# pyk (Pyruvate kinase), Clostridioides difficile

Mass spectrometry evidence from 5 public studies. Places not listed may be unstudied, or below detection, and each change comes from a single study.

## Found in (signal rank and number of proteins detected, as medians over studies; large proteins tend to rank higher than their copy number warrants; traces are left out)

cultured cells  no. 110 of 1600 (3 studies, 90 to 280)
cultured cells (Clostridioides difficile with Agathobacter rectalis)  no. 140 of 1700 (1 study)
spores  no. 460 of 1100 (1 study)

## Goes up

co-culture with Agathobacter rectalis vs mono-culture — Clostridioides difficile 630 grown anaerobically in mGAM medium — 2.3× (n=4)

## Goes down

spores vs vegetative cells — spores of Clostridioides difficile 630 vs vegetative cells of Clostridioides difficile 630 grown in culture — 1.6× (n=3)